Eicosanoids in tumor-adjacent colon of Pirc rats fed high-dose TP-252 versus control diet

TP-252 is a chemically stabilized form of the omega-3 fatty acid eicosapentaenoic acid (EPA). Male Pirc rats, an Apc-mutant model of familial adenomatous polyposis, were fed the control AIN-93G diet or the high-dose TP-252 diet (3% EPA) for 20 weeks. Oxylipins were measured in full-thickness normal-looking colon next to tumors. EPA displaces arachidonic acid as a substrate for cyclooxygenase, lipoxygenase and epoxygenase enzymes.

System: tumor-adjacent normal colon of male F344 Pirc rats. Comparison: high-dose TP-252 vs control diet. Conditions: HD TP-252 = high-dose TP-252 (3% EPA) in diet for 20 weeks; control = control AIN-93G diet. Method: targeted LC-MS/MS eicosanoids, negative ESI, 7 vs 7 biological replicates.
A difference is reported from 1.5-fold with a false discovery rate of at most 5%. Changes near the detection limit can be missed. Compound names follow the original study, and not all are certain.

Of 93 compounds tested, 12 were higher and 28 lower in “HD TP-252” than in “control”.

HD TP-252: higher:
metabolite,fold,q
5-HEPE,55x,9e-07
9-HEPE,41x,6e-06
8-HEPE,36x,1e-07
12-HEPE,28x,6e-08
17(18)-EpETE,28x,9e-05
18-HEPE,27x,1e-07
15(S)-HEPE,21x,3e-07
11-HEPE,19x,1e-07
PGE3,18x,4e-07
TXB3,10x,8e-05
PGD3,4.5x,0.0004
LTB5,3.9x,0.02

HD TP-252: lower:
metabolite,fold,q
LTB4,4.6x,0.001
"14,15-DiHETrE",4.5x,0.003
15-keto PGE2,4.5x,0.001
"11,12-DiHETrE",4.2x,0.003
PGE2,4x,4e-05
11-dehydro TXB2,3.9x,0.001
Prostaglandin A2,3.7x,0.0005
PGJ2,3.6x,0.0005
15-keto PGF2alpha,3.5x,0.0002
8-HETE,3.5x,0.0004
"5(S),12(S)-DiHETE",3.4x,0.004
Bicyclo-PGE2,3.4x,0.002
"8,9-DiHETrE",3.3x,0.03
TXB2,3.3x,0.003
"13,14-Dihydro-15-keto PGD2",3x,0.0008
5-HETE,2.9x,0.007
PGF2a,2.8x,0.001
"13,14-Dihydro-15-keto PGE2",2.8x,0.002
"15-Deoxy-delta12,14-prostaglandin J2",2.8x,0.01
12-HETE,2.7x,0.0006
PGD2,2.6x,0.0006
12-HHTrE,2.6x,0.003
5(6)-EpETrE,2.6x,0.009
15-OxoETE,2.5x,0.02
15-HETE,2.5x,0.003
9-HETE,2.4x,0.02
"13,14-Dihydro-15-keto PGE1",2x,0.03
11-HETE,2x,0.02

The EPA-derived hydroxides and 17(18)-EpETE rose most strongly, with 5-HEPE rising about 55-fold, together with the 3-series prostanoids and LTB5. Nearly every class of arachidonic acid product fell: PGE2 and its metabolites, TXB2, LTB4, HETEs and DiHETrEs.